== Whole-cell proteome of female XX hybrid mouse embryonic stem cells heterozygous for an Rnf12 deletion (rows 1–282 of 6787) ==

Female mouse embryonic stem cells from a 129/Sv × Cast/EiJ hybrid cross carry one X chromosome from each strain and keep both X chromosomes active while pluripotent. This line also carries a heterozygous deletion of Rnf12, the X-linked gene for the ubiquitin ligase RLIM that promotes X inactivation, and it served as the two-X reference for studying X-chromosome upregulation in cells that lose part or all of one X. The cells were grown on irradiated mouse embryonic fibroblast feeders in serum and LIF, and whole-cell extracts were analysed.

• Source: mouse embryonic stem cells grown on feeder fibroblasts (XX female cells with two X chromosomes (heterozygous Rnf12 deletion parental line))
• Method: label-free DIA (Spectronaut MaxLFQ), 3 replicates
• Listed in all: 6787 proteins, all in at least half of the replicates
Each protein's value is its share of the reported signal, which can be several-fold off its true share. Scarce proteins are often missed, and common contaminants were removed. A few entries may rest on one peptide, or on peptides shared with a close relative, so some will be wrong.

• H4c1, Histone H4; 47000 ppm
• H2bc7/H2bc9/H2bc4, Histone H2B type 1-F/J/L; 33000 ppm
• H2ac4/H2ac6/H2ac7/…, Histone H2A type 1-B; 29000 ppm
• Actb, Actin, cytoplasmic 1; 25000 ppm
• H3c1, Histone H3.1; 25000 ppm
• Ncl, Nucleolin; 16000 ppm
• Npm1, Nucleophosmin; 15000 ppm
• Hspa8, Heat shock cognate 71 kDa protein; 14000 ppm
• Hspd1, 60 kDa heat shock protein, mitochondrial; 13000 ppm
• Hsp90ab1, Heat shock protein HSP 90-beta; 12000 ppm
• Atp5f1b, ATP synthase F(1) complex catalytic subunit beta, mitochondrial; 12000 ppm
• Eef1a1, Elongation factor 1-alpha 1; 11000 ppm
• Atp5f1a, ATP synthase F(1) complex subunit alpha, mitochondrial; 9300 ppm
• Vim, Vimentin; 8400 ppm
• Ubb/Ubc/Rps27a/…, Polyubiquitin-B; 8200 ppm
• H1-3, Histone H1.3; 6700 ppm
• Tuba1b, Tubulin alpha-1B chain; 6500 ppm
• Slc25a5, ADP/ATP translocase 2; 6300 ppm
• Mybbp1a, Myb-binding protein 1A; 5900 ppm
• Hsp90aa1, Heat shock protein HSP 90-alpha; 5600 ppm
• Hnrnpa1, Heterogeneous nuclear ribonucleoprotein A1; 5600 ppm
• Hspa5, Endoplasmic reticulum chaperone BiP; 5300 ppm
• Trim28, Transcription intermediary factor 1-beta; 5200 ppm
• Hsp90b1, Endoplasmin; 5000 ppm
• Ddx5, Probable ATP-dependent RNA helicase DDX5; 4900 ppm
• Hnrnpa2b1, Heterogeneous nuclear ribonucleoproteins A2/B1; 4900 ppm
• Eno1, Alpha-enolase; 4900 ppm
• Hspe1, 10 kDa heat shock protein, mitochondrial; 4800 ppm
• Pdia3, Protein disulfide-isomerase A3; 4700 ppm
• Hnrnpa3, Heterogeneous nuclear ribonucleoprotein A3; 4700 ppm
• Tubb4b, Tubulin beta-4B chain; 4600 ppm
• Lmnb1, Lamin-B1; 4500 ppm
• Hnrnpu, Heterogeneous nuclear ribonucleoprotein U; 4200 ppm
• Ddx21, Nucleolar RNA helicase 2; 4100 ppm
• Pkm, Pyruvate kinase PKM; 4100 ppm
• Gapdh, Glyceraldehyde-3-phosphate dehydrogenase; 3900 ppm
• Eef2, Elongation factor 2; 3900 ppm
• Nono, Non-POU domain-containing octamer-binding protein; 3800 ppm
• Hspa9, Stress-70 protein, mitochondrial; 3700 ppm
• Hnrnpm, Heterogeneous nuclear ribonucleoprotein M; 3700 ppm
• Hnrnpk, Isoform of P61979, Heterogeneous nuclear ribonucleoprotein K; 3700 ppm
• H1-5, Histone H1.5; 3300 ppm
• Mdh2, Malate dehydrogenase, mitochondrial; 3300 ppm
• H1-1, Histone H1.1; 3300 ppm
• Ppia, Peptidyl-prolyl cis-trans isomerase A; 3100 ppm
• P4hb, Protein disulfide-isomerase; 2800 ppm
• Rps3, Small ribosomal subunit protein uS3; 2700 ppm
• Trap1, Heat shock protein 75 kDa, mitochondrial; 2700 ppm
• Pgk1, Phosphoglycerate kinase 1; 2700 ppm
• Calr, Calreticulin; 2600 ppm
• Dhx9, Isoform of O70133, RNA helicase; 2600 ppm
• Hnrnpc, Heterogeneous nuclear ribonucleoproteins C1/C2; 2600 ppm
• Hnrnpf, Heterogeneous nuclear ribonucleoprotein F; 2500 ppm
• Sfpq, Splicing factor, proline- and glutamine-rich; 2500 ppm
• Canx, Calnexin; 2500 ppm
• Actbl2, Beta-actin-like protein 2; 2500 ppm
• Top2a, DNA topoisomerase 2-alpha; 2400 ppm
• Rpl4, Large ribosomal subunit protein uL4; 2400 ppm
• Rps4x, Small ribosomal subunit protein eS4; 2400 ppm
• Rps18, Small ribosomal subunit protein uS13; 2400 ppm
• Rpl7, Large ribosomal subunit protein uL30; 2400 ppm
• Actn4, Alpha-actinin-4; 2300 ppm
• Prdx1, Peroxiredoxin-1; 2200 ppm
• Kpnb1, Importin subunit beta-1; 2200 ppm
• Ran, GTP-binding nuclear protein Ran; 2100 ppm
• Phb1, Prohibitin 1; 2100 ppm
• Pdia6, Protein disulfide-isomerase A6; 2100 ppm
• Aldoa, Fructose-bisphosphate aldolase A; 2100 ppm
• Vcp, Transitional endoplasmic reticulum ATPase; 2000 ppm
• Rpl6, Large ribosomal subunit protein eL6; 2000 ppm
• Pabpc1, Polyadenylate-binding protein 1; 2000 ppm
• Hnrnpab, Heterogeneous nuclear ribonucleoprotein A/B; 1900 ppm
• Hnrnpl, Isoform of Q8R081, Heterogeneous nuclear ribonucleoprotein L; 1900 ppm
• Eif4a2, Eukaryotic initiation factor 4A-II; 1900 ppm
• Ddx39a, ATP-dependent RNA helicase DDX39A; 1900 ppm
• Ywhab, 14-3-3 protein beta/alpha; 1900 ppm
• Fn1, Isoform of P11276, Fibronectin; 1900 ppm
• Rpsa, Small ribosomal subunit protein uS2; 1800 ppm
• Rps9, Small ribosomal subunit protein uS4; 1800 ppm
• Phb2, Prohibitin-2; 1800 ppm
• Ptbp1, Polypyrimidine tract-binding protein 1; 1700 ppm
• L1td1, Isoform of Q587J6, L1TD1; 1700 ppm
• Rps3a, Small ribosomal subunit protein eS1; 1600 ppm
• Ldha, L-lactate dehydrogenase A chain; 1600 ppm
• Rpl13, Large ribosomal subunit protein eL13; 1600 ppm
• Cct8, T-complex protein 1 subunit theta; 1600 ppm
• Fbl, rRNA 2'-O-methyltransferase fibrillarin; 1600 ppm
• Srsf1, Serine/arginine-rich splicing factor 1; 1600 ppm
• Snrnp200, U5 small nuclear ribonucleoprotein 200 kDa helicase; 1600 ppm
• Cct2, T-complex protein 1 subunit beta; 1600 ppm
• Acta2, Actin, aortic smooth muscle; 1600 ppm
• Nop56, Nucleolar protein 56; 1500 ppm
• Prpf8, Pre-mRNA-processing-splicing factor 8; 1500 ppm
• Vdac1, Non-selective voltage-gated ion channel VDAC1; 1500 ppm
• Ddx3x, ATP-dependent RNA helicase DDX3X; 1500 ppm
• Glud1, Glutamate dehydrogenase 1, mitochondrial; 1500 ppm
• Rps7, Small ribosomal subunit protein eS7; 1500 ppm
• Hnrnpd, Heterogeneous nuclear ribonucleoprotein D0; 1500 ppm
• Rpl5, Large ribosomal subunit protein uL18; 1500 ppm
• Top2b, DNA topoisomerase 2-beta; 1500 ppm
• H1-4, Histone H1.4; 1500 ppm
• Eef1g, Elongation factor 1-gamma; 1400 ppm
• Rsl1d1, Ribosomal L1 domain-containing protein 1; 1400 ppm
• Tubb5, Tubulin beta-5 chain; 1400 ppm
• H2az1/H2az2, Histone H2A.Z; 1400 ppm
• Tdh, L-threonine 3-dehydrogenase, mitochondrial; 1400 ppm
• Rps2, Small ribosomal subunit protein uS5; 1400 ppm
• Cct3, T-complex protein 1 subunit gamma; 1400 ppm
• Rpl18, Large ribosomal subunit protein eL18; 1400 ppm
• Rpl7a, Large ribosomal subunit protein eL8; 1400 ppm
• Rpl27, Large ribosomal subunit protein eL27; 1400 ppm
• Myh9, Myosin-9; 1300 ppm
• Rpl26, Large ribosomal subunit protein uL24; 1300 ppm
• Cfl1, Cofilin-1; 1300 ppm
• Rplp0, Large ribosomal subunit protein uL10; 1300 ppm
• Matr3, Matrin-3; 1300 ppm
• Rpl3, Large ribosomal subunit protein uL3; 1300 ppm
• Rps19, Small ribosomal subunit protein eS19; 1300 ppm
• Rack1, Small ribosomal subunit protein RACK1; 1300 ppm
• Rps14, Small ribosomal subunit protein uS11; 1200 ppm
• Eftud2, 116 kDa U5 small nuclear ribonucleoprotein component; 1200 ppm
• Rps13, Small ribosomal subunit protein uS15; 1200 ppm
• Rpl10a, Large ribosomal subunit protein uL1; 1200 ppm
• Pdia4, Protein disulfide-isomerase A4; 1200 ppm
• Utf1, Undifferentiated embryonic cell transcription factor 1; 1200 ppm
• Ptma, Prothymosin alpha; 1200 ppm
• Ppib, Peptidyl-prolyl cis-trans isomerase B; 1200 ppm
• Cltc, Clathrin heavy chain 1; 1200 ppm
• Plec, Plectin; 1200 ppm
• Sf3b1, Isoform of Q99NB9, Splicing factor 3B subunit 1; 1200 ppm
• Fus, RNA-binding protein FUS; 1200 ppm
• Hyou1, Hypoxia up-regulated protein 1; 1200 ppm
• Rif1, Telomere-associated protein RIF1; 1200 ppm
• Eif4a1, Eukaryotic initiation factor 4A-I; 1200 ppm
• Rplp2, Large ribosomal subunit protein P2; 1200 ppm
• Flna, Filamin-A; 1100 ppm
• Rps8, Small ribosomal subunit protein eS8; 1100 ppm
• Tcp1, T-complex protein 1 subunit alpha; 1100 ppm
• Parp1, Isoform of P11103, Poly; 1100 ppm
• Cct4, T-complex protein 1 subunit delta; 1100 ppm
• Nasp, Isoform of Q99MD9, Nuclear autoantigenic sperm protein; 1100 ppm
• Rpl10, Large ribosomal subunit protein uL16; 1100 ppm
• Ahcy, Adenosylhomocysteinase; 1100 ppm
• Ganab, Neutral alpha-glucosidase AB; 1100 ppm
• Tkt, Transketolase; 1100 ppm
• Tmpo, Lamina-associated polypeptide 2, isoforms beta/delta/epsilon/gamma; 1100 ppm
• Nop2, Isoform of Q922K7, Probable 28S rRNA (cytosine-C(5))-methyltransferase; 1100 ppm
• Lrpprc, Leucine-rich PPR motif-containing protein, mitochondrial; 1100 ppm
• Rpl31, Large ribosomal subunit protein eL31; 1100 ppm
• Got2, Aspartate aminotransferase, mitochondrial; 1000 ppm
• Rpl23a, Large ribosomal subunit protein uL23; 1000 ppm
• Rbbp7, Histone-binding protein RBBP7; 1000 ppm
• Chd4, Chromodomain-helicase-DNA-binding protein 4; 1000 ppm
• Rpl27a, Large ribosomal subunit protein uL15; 1000 ppm
• Serbp1, SERPINE1 mRNA-binding protein 1; 1000 ppm
• Rpl8, Large ribosomal subunit protein uL2; 1000 ppm
• Nolc1, Nucleolar and coiled-body phosphoprotein 1; 1000 ppm
• Slc25a3, Solute carrier family 25 member 3; 1000 ppm
• Rpn1, Dolichyl-diphosphooligosaccharide--protein glycosyltransferase subunit 1; 1000 ppm
• Pdcd11, Protein RRP5 homolog; 1000 ppm
• Nme1, Nucleoside diphosphate kinase A; 1000 ppm
• Ywhae, 14-3-3 protein epsilon; 1000 ppm
• Aldh2, Aldehyde dehydrogenase, mitochondrial; 1000 ppm
• Sf3b2, Splicing factor 3B subunit 2; 1000 ppm
• Hspa4, Isoform of Q61316, Heat shock 70 kDa protein 4; 1000 ppm
• Cct6a, T-complex protein 1 subunit zeta; 1000 ppm
• Cct5, T-complex protein 1 subunit epsilon; 990 ppm
• Pgam1, Phosphoglycerate mutase 1; 990 ppm
• Kpna2, Importin subunit alpha-1; 980 ppm
• Ddx18, ATP-dependent RNA helicase DDX18; 970 ppm
• Nop58, Nucleolar protein 58; 970 ppm
• Rbmx, RNA-binding motif protein, X chromosome; 970 ppm
• H1-2, Histone H1.2; 960 ppm
• Dhx15, ATP-dependent RNA helicase DHX15; 950 ppm
• Lmna, Prelamin-A/C; 950 ppm
• Lmnb2, Lamin-B2; 940 ppm
• Rps16, Small ribosomal subunit protein uS9; 940 ppm
• Rps25, Small ribosomal subunit protein eS25; 940 ppm
• Eif3a, Eukaryotic translation initiation factor 3 subunit A; 930 ppm
• Uba1, Ubiquitin-like modifier-activating enzyme 1; 930 ppm
• Cs, Citrate synthase, mitochondrial; 920 ppm
• Tfrc, Transferrin receptor protein 1; 920 ppm
• Atp5pd, ATP synthase peripheral stalk subunit d, mitochondrial; 910 ppm
• Rps15a, Small ribosomal subunit protein uS8; 910 ppm
• Ybx1, Y-box-binding protein 1; 910 ppm
• Ilf3, Interleukin enhancer-binding factor 3; 910 ppm
• Rps11, Small ribosomal subunit protein uS17; 900 ppm
• Snrpd3, Small nuclear ribonucleoprotein Sm D3; 900 ppm
• Tufm, Elongation factor Tu, mitochondrial; 900 ppm
• Sptan1, Isoform of P16546, Spectrin alpha chain, non-erythrocytic 1; 890 ppm
• Heatr1, HEAT repeat-containing protein 1; 890 ppm
• Ranbp2, E3 SUMO-protein ligase RanBP2; 890 ppm
• Igf2bp1, Insulin-like growth factor 2 mRNA-binding protein 1; 890 ppm
• Sf3b3, Splicing factor 3B subunit 3; 890 ppm
• Tardbp, TAR DNA-binding protein 43; 880 ppm
• Atp2a2, Sarcoplasmic/endoplasmic reticulum calcium ATPase 2; 870 ppm
• Shmt2, Serine hydroxymethyltransferase, mitochondrial; 860 ppm
• Khsrp, Far upstream element-binding protein 2; 860 ppm
• Eif2s1, Eukaryotic translation initiation factor 2 subunit 1; 860 ppm
• Lap3, Cytosol aminopeptidase; 860 ppm
• Eif4a3, Eukaryotic initiation factor 4A-III; 860 ppm
• Rps6, Small ribosomal subunit protein eS6; 850 ppm
• Set, Protein SET; 850 ppm
• Ahnak, AHNAK nucleoprotein (desmoyokin); 850 ppm
• Eif5a, Eukaryotic translation initiation factor 5A-1; 850 ppm
• G3bp1, Ras GTPase-activating protein-binding protein 1; 840 ppm
• Lrrc59, Leucine-rich repeat-containing protein 59; 840 ppm
• Rpl13a, Large ribosomal subunit protein uL13; 840 ppm
• Gm49804, Gm49804 readthrough, Predicted gene, 49804; 830 ppm
• Rpl19, Large ribosomal subunit protein eL19; 830 ppm
• Prpf19, Pre-mRNA-processing factor 19; 830 ppm
• Cct7, T-complex protein 1 subunit eta; 820 ppm
• C1qbp, Isoform of O35658, Complement component 1 Q subcomponent-binding protein, mitochondrial; 810 ppm
• Rpl17, Large ribosomal subunit protein uL22; 800 ppm
• Sptbn1, Spectrin beta chain, non-erythrocytic 1; 800 ppm
• Rpl9, Large ribosomal subunit protein uL6; 790 ppm
• Pcbp2, Poly(rC)-binding protein 2; 790 ppm
• Ssb, Lupus La protein homolog; 790 ppm
• Hmga1, Isoform of P17095, High mobility group protein HMG-I/HMG-Y; 790 ppm
• Pa2g4, Proliferation-associated protein 2G4; 780 ppm
• Fasn, Fatty acid synthase; 780 ppm
• Srrm2, Serine/arginine repetitive matrix protein 2; 780 ppm
• Aco2, Aconitate hydratase, mitochondrial; 770 ppm
• Rps12, Small ribosomal subunit protein eS12; 770 ppm
• Stip1, Stress-induced-phosphoprotein 1; 770 ppm
• Ruvbl2, RuvB-like 2; 760 ppm
• Pdha1, Pyruvate dehydrogenase E1 component subunit alpha, somatic form, mitochondrial; 760 ppm
• Sf3a1, Splicing factor 3A subunit 1; 750 ppm
• Rpl12, Large ribosomal subunit protein uL11; 750 ppm
• Pcna, Proliferating cell nuclear antigen; 750 ppm
• Snrnp70, U1 small nuclear ribonucleoprotein 70 kDa; 740 ppm
• G3bp2, Ras GTPase-activating protein-binding protein 2; 730 ppm
• Pfn1, Profilin-1; 730 ppm
• Akap12, A-kinase anchor protein 12; 730 ppm
• Dkc1, H/ACA ribonucleoprotein complex subunit DKC1; 730 ppm
• Flnb, Filamin-B; 730 ppm
• Rps28, Small ribosomal subunit protein eS28; 730 ppm
• Tpr, Nucleoprotein TPR; 730 ppm
• Rbm14, RNA-binding protein 14; 720 ppm
• Elavl1, ELAV-like protein 1; 710 ppm
• Iqcf3, Isoform of Q9D498, IQ domain-containing protein F3; 700 ppm, found in 2 of 3
• Rab7a, Ras-related protein Rab-7a; 700 ppm
• Rpl23, Large ribosomal subunit protein uL14; 700 ppm
• Vdac2, Non-selective voltage-gated ion channel VDAC2; 700 ppm
• Ddx17, Probable ATP-dependent RNA helicase DDX17; 690 ppm
• Idh2, Isocitrate dehydrogenase [NADP], mitochondrial; 690 ppm
• Eef1d, Isoform of P57776, Elongation factor 1-delta; 680 ppm
• Rpl11, Large ribosomal subunit protein uL5; 680 ppm
• Rpl28, Large ribosomal subunit protein eL28; 680 ppm
• Vapa, Vesicle-associated membrane protein-associated protein A; 680 ppm
• Rpl15, Large ribosomal subunit protein eL15; 680 ppm
• Smarca5, SWI/SNF-related matrix-associated actin-dependent regulator of chromatin subfamily A member 5; 680 ppm
• Tubb3, Tubulin beta-3 chain; 670 ppm
• Pdhb, Pyruvate dehydrogenase E1 component subunit beta, mitochondrial; 660 ppm
• Vdac3, Non-selective voltage-gated ion channel VDAC3; 660 ppm
• Fkbp4, Peptidyl-prolyl cis-trans isomerase FKBP4; 660 ppm
• Supt16, Isoform of Q920B9, FACT complex subunit; 650 ppm
• Rtn4, Reticulon-4; 650 ppm
• Ctnna1, Catenin alpha-1; 650 ppm
• Fubp3, Far upstream element (FUSE)-binding protein 3; 650 ppm
• Snrpb, Small nuclear ribonucleoprotein-associated protein B; 650 ppm
• Hspb1, Heat shock protein beta-1; 640 ppm
• Syncrip, Heterogeneous nuclear ribonucleoprotein Q; 640 ppm
• Ak2, Adenylate kinase 2, mitochondrial; 640 ppm
• Gnl3, Guanine nucleotide-binding protein-like 3; 630 ppm
• Thrap3, Thyroid hormone receptor-associated protein 3; 630 ppm
• Rcc1, Regulator of chromosome condensation; 630 ppm
• U2af2, Splicing factor U2AF 65 kDa subunit; 630 ppm
• Nat10, RNA cytidine acetyltransferase; 630 ppm
• Atp5f1c, ATP synthase F(1) complex subunit gamma, mitochondrial; 630 ppm
• Immt, MICOS complex subunit Mic60; 630 ppm
• Slc25a4, ADP/ATP translocase 1; 630 ppm
• Aifm1, Apoptosis-inducing factor 1, mitochondrial; 620 ppm
• Serpinh1, Serpin H1; 620 ppm
• Atp5pb, ATP synthase peripheral stalk subunit b, mitochondrial; 620 ppm
• Ruvbl1, RuvB-like 1; 620 ppm
• Mcm3, DNA replication licensing factor MCM3; 610 ppm
• Smarcc1, SWI/SNF complex subunit SMARCC1; 610 ppm
• Mki67, Proliferation marker protein Ki-67; 610 ppm
• Ckb, Creatine kinase B-type; 600 ppm
• Dnmt1, DNA (cytosine-5)-methyltransferase 1; 600 ppm
• Rpl35a, Large ribosomal subunit protein eL33; 600 ppm

Core histones, the nucleolar proteins nucleolin and nucleophosmin, and cytosolic and mitochondrial chaperones lead the list, which fits rapidly dividing pluripotent cells with large nucleoli. The cells were grown on feeder fibroblasts, so part of the signal from proteins such as vimentin may come from feeder cells.